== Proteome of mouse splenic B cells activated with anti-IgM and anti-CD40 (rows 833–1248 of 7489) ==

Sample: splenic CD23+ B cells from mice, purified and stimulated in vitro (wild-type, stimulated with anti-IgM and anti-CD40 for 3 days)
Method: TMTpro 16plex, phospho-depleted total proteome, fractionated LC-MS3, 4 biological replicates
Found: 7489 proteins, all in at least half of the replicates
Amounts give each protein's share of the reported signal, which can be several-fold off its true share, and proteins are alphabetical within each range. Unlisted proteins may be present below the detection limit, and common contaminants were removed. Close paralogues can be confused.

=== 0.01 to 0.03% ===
gene_name	accession
Aacs	Q9D2R0
Abhd6	Q8R2Y0
Acaa1a	Q921H8
Acaa2	Q3UKH3
Acadvl	P50544
Acap1	Q8K2H4
Acat1	Q3TQP7
Acsf2	Q8VCW8
Acsl4	Q9QUJ7
Actn1	Q7TPR4
Adss	B9EIE9
Ago2	Q8CJG0
Ahsa1	Q8BK64
Aifm1	Q9Z0X1
Aimp1	Q3UZG4
Ak2	Q9WTP6
Akap12	A0A668KLV9
Ankle2	Q6P1H6
Ankrd27	Q3UMR0
Ap1g1	Q8CBB7
Ap2a2	P17427
Ap3d1	O54774
Ap3m1	Q9JKC8
Apeh	A0A0R4J107
Appl1	Q8K3H0
Arfgef2	A2A5R2
Arhgap30	Q640N3
Arhgap4	B1AUY3
Arpc1b	Q9WV32
Ascc3	E9PZJ8
Ass1	P16460
Atad5	Z4YKQ9
Atf7ip	Q7TT18
Atg7	Q3TM87
Atp5pb	Q3TJD4
Atp6v1b2	P62814
Atp6v1c1	Q9Z1G3
Atr	Q9JKK8
Atxn10	P28658
Atxn2l	Q7TQH0
Bag6	Q9Z1R2
Bin2	S4R270
Blk	P16277
Btf3	Q3UJR8
Bzw2	Q91VK1
C1qbp	Q8R5L1
Cab39	Q06138
Caprin1	Q60865
Cars1	Q9ER72
Casp1	P29452
Cast	P51125
Cbx3	Q9DCC5
Cc2d1b	Q8BRN9
Ccdc93	E9QAD4
Cd22	P35329
Cdc40	Q9DC48
Cdc5l	Q3UCF2
Cdc73	Q8JZM7
Cdk13	Q69ZA1
Cenpc	P49452
Cep55	Q8BT07
Chd3	B1AR17
Ckap4	Q8BMK4
Clasp2	Q08EB5
Clic4	Q9QYB1
Cluh	A0A0R4J140
Cndp2	Q9D1A2
Cnot10	Q8BH15
Cops4	Q14AI7
Coro2a	Q3U4G8
Cotl1	Q544F6
Crebbp	P45481
Csde1	Q3U1S6
Ctc1	Q5SUQ9
Ctdp1	Q7TSG2
Ctps1	P70698
Cul1	Q9WTX6
Cybb	Q61093
Cyrib	Q921M7
Ddx39b	Q9Z1N5
Ddx42	Q810A7
Def6	A0A0R4IZX1
Dek	Q7TNV0
Dennd4a	E9Q8V6
Dgkz	A2AHK0
Dhrs4	Q3UIB5
Dhx30	Q99PU8
Dhx57	Q6P5D3
Dkc1	Q3TM67
Dld	O08749
Dnaja1	P63037
Dnajc7	Q3UL32
Dnttip2	Q8R2M2
Dpp9	Q8BVG4
Dtx3l	Q3UIR3
Dync1li1	Q8R1Q8
Edc4	A0A0R4J1Q0
Eefsec	Q9JHW4
Efl1	Q8C0D5
Ehd4	Q3TM70
Eif2a	Q8BJW6
Eif2s3x	Q3UIJ2
Eif3m	Q99JX4
Eif4g3	A2AMI2
Elp1	Q7TT37
Emc1	Q8C7X2
Erp44	Q9D1Q6
Esf1	A2APY6
Exoc8	Q6PGF7
Exosc10	Q3UNK6
FAM120A	Q6A0A9
Farsa	Q8C0C7
Fermt3	Q3TEE6
Fhod1	Q6P9Q4
Filip1l	E0CYH7
Fnbp1	A2AQ43
Foxk1	P42128
Foxp1	D3Z6Q4
Ftsj3	Q9DBE9
Fubp1	A0A0G2JFY5
Fubp3	A2AJ72
Fxr1	Q61584
G6pdx	Q790Y8
Gak	Q99KY4
Gars1	Q9CZD3
Gatad2a	Q8CHY6
Gbp9	Q8BTS3
Gigyf2	G3UYG6
Gimap7	Q8R379
Glmn	Q8BZM1
Glrx3	Q9CQM9
Golga2	A0A6I8MX07
Golga3	E9QP99
Golga5	Q9QYE6
Gpcpd1	Q8C0L9
Gphn	Q8BUV3
Gpx1	P11352
Grb2	Q3U5I5
Gripap1	A2AEW8
Gtf3c1	Q8K284
Gtf3c4	Q3UAY3
Gtpbp1	O08582
H4c1	P62806
Hars1	Q61035
Hdgf	P51859
Heatr6	Q6P1G0
Helb	Q6NVF4
Hirip3	Q8BLH7
Hist2h3b	B9EI85
Hk2	O08528
Hltf	Q6PCN7
Hnrnpdl	D3YTQ3
Hnrnpr	Q8VHM5
Hp1bp3	Q3TEA8
Hsd17b10	Q99N15
Hspa14	Q99M31
Hspe1	Q4KL76
Htatsf1	Q8BGC0
Icam1	Q3TB21
Idh3b	Q91VA7
Ifi203	E9QAN9
Ifih1	D2CGM5
Ikbkb	Q5D0E0
Ikzf1	Q571F4
Il4i1	D3Z4E0
Ilk	O55222
Ilkap	Q8R0F6
IntS13	Q8QZV7
Ipo4	Q8VI75
Iqsec1	E9PUA3
Kctd12	Q6WVG3
Kdm5c	P41230
Kif13b	E9Q4K7
Kif20b	B7ZWN1
Klc1	Q8CD76
Kmt2b	O08550
Lactb	B2RWI2
Lck	P06240
Leo1	Q5XJE5
Lmnb2	P21619
Lnpep	Q8C129
Lonp1	Q8CGK3
Lsg1	Q3UM18
Ly9	Q6NZB6
Man2a1	P27046
Map1s	Q8C052
Map4k1	Q3UJX3
Mcm3ap	Q9WUU9
Me2	Q99KE1
Med24	A6PW47
Mettl16	Q5SW15
Mga	E9QLG3
Morc3	F7BJB9
Mphosph10	Q810V0
Ms4a1	P19437
Mta2	Q9R190
Mvd	Q3UYC1
Nans	Q99J77
Nars1	Q8BP47
Nat10	Q8K224
Nbas	E9Q411
Ncapd3	Q3UTU7
Ncapg2	Q6DFV1
Ncf2	Q1PCS1
Ncoa3	A2A468
Ndufs1	Q91VD9
Nemf	Q8CCP0
Nfatc1	B5B2N2
Nln	Q91YP2
Nmi	O35309
Nmt1	O70310
Nomo1	Q6GQT9
Nop14	Q8R3N1
Nop2	E9QN31
Nploc4	Q3UE06
Nsd1	E9QAE4
Nup188	Q6ZQH8
Nup54	Q8BTS4
Nxf1	Q99JX7
Oat	Q3UKT3
Ola1	Q3TJF2
Opa1	P58281
Osbp	Q3B7Z2
Osbpl8	B9EJ86
Otud4	B2RRE7
Otud7b	B2RUR8
Otulin	Q3UCV8
Pabpc4	Q99LF8
Pacsin1	Q61644
Paf1	Q8K2T8
Pak2	Q8CIN4
Parp9	Q8CAS9
Paxbp1	P58501
Pcca	Q3UGC8
Pdha1	Q3UFJ3
Pdhb	Q9D051
Pdk3	Q4FJR4
Pdxdc1	A0A0R4J034
Pes1	Q9EQ61
Pfkl	P12382
Pgm1	Q66JR7
Pik3ap1	Q9EQ32
Pik3cd	Q3UDT3
Pin1	Q3UTI7
Pkn1	P70268
Plin3	Q9DBG5
Pnp	Q543K9
Pnpt1	Q3TST0
Pogz	D3YUW8
Pold3	Q9EQ28
Pop1	Q9D4G5
Por	P37040
Ppa1	Q3UA53
Ppat	Q8CIH9
Ppp1r10	Q80W00
Ppp1r21	Q3TDD9
Ppp1r7	Q3UM45
Ppp2r5d	Q91V89
Ppp4r2	A0A0R4J0U2
Ppp5c	Q60676
Ppwd1	Q8CEC6
Prmt5	A0A0R4J049
Prpf19	Q99KP6
Prps1l3	G3UXL2
Psma2	P49722
Psma4	Q9R1P0
Psma5	Q9Z2U1
Psmb8	P28063
Psmc5	A0A1S6GWH1
Psmc6	P62334
Psmd12	Q9D8W5
Psmd3	P14685
Psmd5	Q8BJY1
Psme4	Q5SSW2
Ptpn11	P35235
Ptpn23	Q6PB44
Pwp2	Q8BU03
Qars1	Q8BML9
Rab3gap1	Q80UJ7
Rab7	Q4FJQ0
Rabep1	O35551
Rabep2	Q91WG2
Rabgap1	A2AWA9
Rabgef1	Q9JM13
Rad21	Q61550
Rasa1	Q91YX7
Raver1	A0A158RFV1
Rb1	Q3UJG1
Rbbp7	Q3UJI2
Rbm10	Q99KG3
Rbm15	Q0VBL3
Rbm26	Q6NZN0
Rbpj	Q3UM17
Rcsd1	Q3UZA1
Rdx	P26043
Rel	A4QPD3
Rfc1	A0A0N5E9G7
Rftn1	Q6A0D4
Rhoa	Q9QUI0
Rnf20	Q5DTM8
Rnf40	Q3U319
Rnmt	Q9D0L8
Rpl18a	Q3THJ0
Rpl30	P62889
Rpl7	P14148
Rpl7a	Q58ET1
Rplp2	P99027
Rprd1b	Q9CSU0
Rps12	A0A1W2P7A1
Rps15	P62843
Rps18	Q561N5
Rps23	Q497E1
Rps6ka3	P18654
Rtf1	A2AQ19
Rufy1	Q8BIJ7
Rufy3	A0A0G2JFT8
Ruvbl1	Q3U1C2
Safb2	Q80YR5
Samd9l	E9PX59
Sbf1	Q6ZPE2
Sbno1	B2RRI2
Scaf11	E9PZM7
Scaf8	Q6DID3
Senp7	Q8BUH8
Septin9	Q80UG5
Serbp1	Q9CY58
Setdb1	D3YYC3
Sf3a3	Q9D554
Shcbp1	Q9Z179
Sipa1	E9Q0Y4
Skic2	Q6NZR5
Skic8	A0MNP4
Slc25a12	Q8BH59
Smg6	P61406
Snrnp70	A2RS68
Snrpa	Q62189
Snrpd2	P62317
Snrpd3	P62320
Snrpn	P63163
Snx2	Q9CWK8
Snx5	Q3TJN6
Sp110	Q8BVK9
Sp140	Q6NSQ5
Srgap2	Q91Z67
Sri	Q6P069
Srp54	P14576
Srp68	Q8BMA6
Srp72	F8VQC1
Srpra	Q9DBG7
St13	Q3U8D2
Stam2	O88811
Stat3	P42227
Stat6	P52633
Strap	B2RUC7
Suclg2	Q9Z2I8
Sugt1	Q9CX34
Sun2	Q8BJS4
Synj1	D3Z656
Taf1	S4R1B9
Tarbp1	E9Q368
Tardbp	Q8R0B4
Tars2	Q3UQ84
Tasor	Q69ZR9
Tbc1d1	Q60949
Tbc1d15	Q9CXF4
Tbcd	Q8BYA0
Tbl3	Q8C4J7
Tcerg1	Q8CGF7
Thoc1	Q8R3N6
Thoc5	A0A0R4J0J6
Timeless	Q9R1X4
Timm44	O35857
Tjp2	A0A3B2WBH9
Tmpo	Q61033
Tomm34	Q9CYG7
Trim33	E9QP19
Trmt1l	A0A0R4J0U8
Ttf2	Q5NC05
Tuba1a	P68369
Tubb4b	P68372
Tubgcp2	A0A1B0GR08
Uap1l1	Q3TW96
Ube2o	Q6ZPJ3
Ube4b	Q9ES00
Ubr1	O70481
Ubr2	Q6WKZ8
Ufl1	Q8CCJ3
Usp19	A0A0A6YWX1
Usp39	Q3TIX9
Usp4	A0A0A6YW28
Usp48	A2ALR9
Utp14a	Q640M1
Utp6	Q8VCY6
Uvrag	Q8BXW8
Vat1	Q5RKP0
Vav2	Q60992
Vbp1	P61759
Vps13c	Q8BX70
Vps41	Q5KU39
Vps4b	Q3TN07
Vps50	Q8CI71
Wars1	Q4FJZ4
Washc2	Q6PGL7
Wbp11	Q923D5
Wdr12	Q4V9X1
Wdr43	Q6ZQL4
Wdr75	Q3U821
Wdr81	K4DI77
Xab2	Q9DCD2
Xrcc5	P27641
Xrcc6	A0A0R4J187
Ybx1	Q810K5
Zc3hav1	D3Z5I1
Znf592	Q8BHZ4
Znfx1	Q8R151
Zw10	O54692